WDR1 – WD repeat domain 1 in Chlorocebus sabaeus [A0A0D9RUT7]

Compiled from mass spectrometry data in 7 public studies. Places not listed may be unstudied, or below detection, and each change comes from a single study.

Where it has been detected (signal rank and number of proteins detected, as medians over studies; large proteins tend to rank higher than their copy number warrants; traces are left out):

- COS-7 cells; no. 200 of 7900 (1 study)
- Vero E6 cells (Chlorocebus sabaeus with Severe acute respiratory syndrome coronavirus 2); no. 180 of 2900 (6 studies, 140 to 680)
- Vero E6 cells; no. 850 of 5100 (2 studies, 300 to 1400)